## Slc7a6os (Probable RNA polymerase II nuclear localization protein SLC7A6OS) in Mus musculus [Q7TPE5]

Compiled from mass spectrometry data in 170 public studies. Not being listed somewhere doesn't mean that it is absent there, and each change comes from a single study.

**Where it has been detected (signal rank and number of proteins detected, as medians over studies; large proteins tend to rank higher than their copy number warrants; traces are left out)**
- oocytes; no. 450 of 3600 (3 studies, 400 to 1700)
- late 1-cell embryo; no. 640 of 5200 (2 studies, 540 to 730)
- MII oocytes; no. 670 of 5200 (3 studies, 660 to 920)
- late 2-cell embryo; no. 800 of 5200 (2 studies, 650 to 940)
- 1-cell embryo; no. 630 of 2500 (1 study)
- 4-cell embryo; no. 890 of 3600 (2 studies, 770 to 1000)
- 2-cell embryo; no. 760 of 2200 (1 study)
- full-grown oocytes; no. 1200 of 3800 (2 studies, 710 to 1700)
- ovary; no. 1800 of 7900 (1 study)
- mini-oocytes; no. 1900 of 6000 (1 study)
- lung tumor-derived cells; no. 1100 of 1800 (1 study)
- immortalized bone marrow-derived macrophages; no. 1500 of 3500 (3 studies, 1200 to 3200)
- visceral adipose tissue; no. 2700 of 8700 (1 study)
- intestinal crypts; no. 1900 of 4100 (1 study)
- testis; no. 3000 of 9600 (2 studies, 530 to 5400)
- subcutaneous adipose tissue; no. 2800 of 8700 (1 study)
- activated CD4+ T cells; no. 2200 of 4600 (2 studies, 1900 to 2500)
- embryo; no. 2400 of 5400 (2 studies, 1000 to 3800)
- hepatocytes; no. 2600 of 5800 (2 studies, 1400 to 3800)
- pancreatic cancer organoids; no. 2500 of 5100 (1 study)
- Pfa1 cells; no. 2200 of 4100 (1 study)
- brown adipose tissue; no. 3100 of 7900 (1 study)
- podocytes; no. 3000 of 7400 (1 study)
- MEF cells; no. 2500 of 5100 (1 study)
- natural killer cells; no. 2400 of 4600 (1 study)
- naive CD4+ T cells; no. 2300 of 4200 (2 studies, 1700 to 2800)
- neural stem cells; no. 2800 of 6200 (2 studies, 2300 to 3300)
- spinal cord stem cell cultures; no. 3200 of 7700 (1 study)
- ML-1 cells; no. 3100 of 7000 (1 study)
- pluripotent stem cells; no. 3100 of 7000 (1 study)
- lung adenocarcinoma cells; no. 2800 of 5500 (1 study)
- MutuDC cells; no. 3000 of 6400 (1 study)
- retinal progenitor cells; no. 2600 of 4700 (1 study)
- colon epithelial cells; no. 2700 of 4700 (1 study)
- kidney tubules; no. 3000 of 6100 (2 studies, 2900 to 3200)
- CD8+ T cells; no. 3300 of 6900 (6 studies, 1600 to 4900)
- T cells; no. 3500 of 7400 (1 study)
- hepatoma cells; no. 3800 of 8600 (1 study)
- BV-2 cells; no. 3300 of 6200 (3 studies, 990 to 3600)
- blastocyst; no. 2800 of 4400 (3 studies, 2500 to 2900)
- embryonic stem cells; no. 3000 of 5000 (21 studies, middle half 2200 to 3200)
- CLU177 cells; no. 2700 of 4100 (1 study)
- peritoneal macrophages; no. 3500 of 6800 (1 study)
- blood progenitor cells; no. 3800 of 8300 (1 study)
- C2C12 cells; no. 3400 of 6100 (2 studies, 3000 to 3700)
- RAW264.7 cells; no. 3400 of 6200 (1 study)
- neuroblastoma tumor; no. 4000 of 8200 (2 studies, 3900 to 4100)
- Hepa 1-6 cells; no. 4000 of 7800 (1 study)
- CD4+ T cells; no. 3800 of 7200 (4 studies, 3200 to 4800)
- BMA3.1A7 cells; no. 3400 of 5500 (1 study)
- activated B cells; no. 4000 of 7800 (2 studies, 3300 to 4800)
- CGR8 cells; no. 3600 of 6000 (1 study)
- tenocytes; no. 3700 of 6200 (1 study)
- B cells; no. 4000 of 7200 (2 studies, 3400 to 4500)
- Neuro-2a cells; no. 4000 of 7200 (2 studies, 3000 to 5000)
- bone marrow-derived macrophages; no. 3400 of 5100 (1 study)
- embryonic fibroblasts; no. 3900 of 6800 (12 studies, middle half 2600 to 4400)
- head; no. 3600 of 5800 (1 study)
- striatum; no. 3300 of 4700 (1 study)
- Ba/F3 cells; no. 3600 of 5700 (1 study)
- lung; no. 3400 of 5100 (4 studies, 1300 to 6200)
- J774A.1 cells; no. 3700 of 5900 (1 study)
- small cell lung cancer cells; no. 3700 of 5700 (1 study)
- pancreatic cancer cells; no. 4100 of 7100 (1 study)
- liver; no. 4000 of 6400 (23 studies, middle half 3200 to 4600)
- gastruloids; no. 3700 of 5500 (1 study)
- somites; no. 4300 of 7500 (1 study)
- microglia; no. 4000 of 6300 (3 studies, 4000 to 4200)
- MH22a cells; no. 4000 of 6300 (1 study)
- cytotoxic T cells; no. 4100 of 6800 (3 studies, 4000 to 4500)
- spleen; no. 4600 of 8200 (6 studies, 2000 to 5500)
- NIH-3T3 cells; no. 4000 of 6200 (2 studies, 3800 to 4200)
- primary myoblasts; no. 3900 of 6000 (1 study)
- anterior presomitic mesoderm; no. 4400 of 7500 (1 study)
- γδT17 cells; no. 4000 of 6100 (1 study)
- Th2 cells; no. 4300 of 7200 (2 studies, 4000 to 4700)
- muscle stem cells; no. 4300 of 6900 (1 study)
- ileum; no. 4000 of 6100 (1 study)
- cortical neurons; no. 4400 of 6900 (1 study)
- mast cells; no. 4300 of 6600 (1 study)
- intestine; no. 4700 of 7800 (2 studies, 4200 to 5200)
- posterior presomitic mesoderm; no. 4600 of 7400 (1 study)
- IMG microglial cells; no. 4800 of 7700 (2 studies, 4400 to 5100)
- glomerulus; no. 4300 of 6300 (1 study)
- B16-F10 cells; no. 4800 of 7400 (1 study)
- thymus; no. 4900 of 7900 (2 studies, 4300 to 5500)
- spinal cord macrophages; no. 5200 of 8400 (1 study)
- lung fibroblasts; no. 4900 of 7100 (1 study)
- fibroblasts; no. 5300 of 7900 (1 study)
- MIN6 cells; no. 5400 of 8300 (1 study)
- glomeruli; no. 5900 of 9700 (1 study)
- brain; no. 7000 of 9900 (1 study)

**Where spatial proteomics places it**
- cytoplasm; liver

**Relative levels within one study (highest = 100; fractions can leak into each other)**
- late 1-cell embryo 100, MII oocytes 91, late 2-cell embryo 87, 4-cell embryo 81, down to blastocyst 20
- fractions of neural stem cells: cytosol 100, whole 52, nucleus 11

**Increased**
- primary B cells from mouse lymph nodes, activated in culture | LPS + IL-4 stimulation vs naive | 3.2-fold (n=3)
- primary B cells from mouse lymph nodes | activated vs naive | 3.6-fold (n=3)
- CD19+ B cells sorted from lymph nodes of adult C57BL/6 mice | LPS and IL-4 (24 h) vs naive | 2.6-fold (n=3)
- B cells purified from lymph nodes of adult C57BL/6 mice | anti-CD40 (40 h) vs naive | 1.7-fold (n=3)
- B cells purified from lymph nodes of adult C57BL/6 mice | anti-CD40 + IL-4 (40 h) vs naive | 1.8-fold (n=3)
- B cells purified from lymph nodes of adult C57BL/6 mice | anti-IgM (40 h) vs naive | 2.5-fold (n=3)
- B cells purified from lymph nodes of adult C57BL/6 mice | anti-IgM + anti-CD40 (40 h) vs naive | 3-fold (n=3); this study has 2 more such comparisons
- primary CD4+ T cells from mice transduced with an empty vector | CD3/CD28 activation for 24 h vs non-stimulated, empty vector | 1.7-fold (n=4)
- primary CD4+ T cells from mice transduced with an empty vector | CD3/CD28 activation for 48 h vs non-stimulated, empty vector | 1.7-fold (n=4)
- CD8+ T cells from wild-type mice | CD3/CD28 stimulation for 48 h vs not stimulated, Foxk1 knockout | 2-fold (n=4)
- mouse E14Tg2a embryonic stem cells | 2iL to serum/LIF for 1 day vs 2iL | 1.5-fold (n=3)
- mouse E14Tg2a embryonic stem cells | 2iL to serum/LIF for 3 days vs 2iL | 1.6-fold (n=3)
- immortalized mouse macrophages with CRISPR MARCKS knockout | LPS (24 h) vs untreated, in MARCKS knockout cells | 2-fold (n=3)
- intestinal epithelial cells isolated from the colon of mice | wild-type Citrobacter rodentium infection vs uninfected | 1.4-fold (n=2)
- quiescent primary lung fibroblasts from mice, grown to confluence in culture | 450 mOsm/l medium vs 350 mOsm/l control, both at 37 °C | 1.3-fold (n=2)
- mouse MBEC4 brain microvascular endothelial cells | low arginine vs normal arginine medium, both with DMSO | 2.4-fold (n=3)
- mouse MBEC4 brain microvascular endothelial cells | low arginine vs normal arginine medium, both with GCN2iB | 2.1-fold (n=3)
- naive CD4+ T cells purified from spleens of mice | 24 h activation with anti-CD3/CD28 vs resting, young mice | 4.5-fold (n=3)
- mouse NIH-3T3 fibroblasts | valinomycin vs vehicle | 3.3-fold (n=3)
- oocytes isolated from mouse ovaries | postnatal day 5 vs day 2 | 2.4-fold (n=6)
- oocytes isolated from mouse ovaries | postnatal day 15 vs day 10 | 3.3-fold (n=6)
- pancreas of mice | cerulein-induced acute pancreatitis vs sham | 1.6-fold (n=6)

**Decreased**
- mouse oocytes and preimplantation embryos | 8-cell embryo vs 4-cell embryo | 2.5-fold (n=3)
- splenic follicular B cells from mice, sorted and activated in culture with anti-IgM and IL-4 for 24 h | Myc knockout vs control | 1.7-fold (n=3)
- blastocysts from C57BL/6J female x PWK/PhJ male mice, cultured in vitro from 8-cell embryos vs full-grown oocytes of C57BL/6J female mice | blastocyst vs full-grown oocyte | 2.5-fold (n=2)
- mouse embryonic fibroblasts and early iPSC colonies during reprogramming with Yamanaka factors | CYLD-deficient vs wild-type, day 3 of reprogramming | 2-fold (n=3)
- mouse embryonic fibroblasts and early iPSC colonies during reprogramming with Yamanaka factors | CYLD-deficient vs wild-type, day 4 of reprogramming | 1.8-fold (n=3)
- immortalized mouse embryonic fibroblasts | Clpp knockout plus Lonp1 knockdown vs control | quantified only in control (n=3)
- immortalized mouse embryonic fibroblasts | Lonp1 siRNA knockdown vs non-targeting siRNA, both in Clpp knockout cells | quantified only in CLPP KO (n=3)
- quiescent primary lung fibroblasts from mice, grown to confluence in culture | 32 °C vs 37 °C, both in 350 mOsm/l medium | 1.3-fold (n=2)
- oocyte-like cells (mini-oocytes) induced in culture from mouse embryonic stem cells vs fully grown oocytes collected from ovaries of mice | 4F mini-oocytes (day 21) vs in vivo fully grown oocytes | 4.5-fold (n=3)
- oocyte-like cells (mini-oocytes) induced in culture from mouse embryonic stem cells vs fully grown oocytes collected from ovaries of mice | 8F mini-oocytes (day 21) vs in vivo fully grown oocytes | 5.6-fold (n=3)
- primary hepatocytes isolated from liver of adult male C57BL/6NTac mice and 2D-cultured vs liver of adult male C57BL/6NTac mice | 24 h 2D culture of primary hepatocytes vs whole liver | 4.8-fold (n=8)

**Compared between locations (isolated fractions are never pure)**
- mouse neural stem cells | nucleus vs whole cell input | 4.9-fold lower (n=4)
- mouse neural stem cells | nucleus vs cytosol | 9.5-fold lower (n=4)

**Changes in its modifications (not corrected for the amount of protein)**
- S156 phosphorylation (Q7TPE5): mouse 3T3-L1 adipocytes differentiated in culture | dexamethasone vs untreated, both unstimulated | 2-fold higher (n=4)
- S156 phosphorylation (Q7TPE5): liver of mice | long-acting glucagon analogue vs vehicle, chow diet | 2.4-fold higher (n=4)
- S156 phosphorylation (Q7TPE5): quiescent primary lung fibroblasts from mice, grown to confluence in culture | 450 mOsm/l medium vs 350 mOsm/l control, both at 37 °C | 2.6-fold higher (n=2)
- S156 phosphorylation (Q7TPE5): quiescent primary lung fibroblasts from mice, grown to confluence in culture | 32 °C vs 37 °C, both in 350 mOsm/l medium | 2-fold lower (n=2)
- S165 phosphorylation (Q7TPE5): ULK1/ULK2 double knockout mouse embryonic fibroblasts | human ULK1 re-expression vs vector control, both starved in HBSS | 3.6-fold higher (n=5)
- S273 phosphorylation (Q7TPE5): quiescent primary lung fibroblasts from mice, grown to confluence in culture | 32 °C vs 37 °C, both in 350 mOsm/l medium | 1.3-fold lower (n=2)
- S299 phosphorylation (Q7TPE5): embryonic hearts of E13.5 mice | Dp1Tyb (three Dyrk1a copies) vs Dp1Tyb with Dyrk1a reduced to two copies | 1.3-fold lower (n=5)
- S305 phosphorylation (Q7TPE5): quiescent primary lung fibroblasts from mice, grown to confluence in culture | 450 mOsm/l medium vs 350 mOsm/l control, both at 37 °C | 1.7-fold higher (n=2)
- T155 phosphorylation (Q7TPE5): mouse 3T3-L1 adipocytes differentiated in culture | dexamethasone vs untreated, both unstimulated | 2-fold higher (n=4)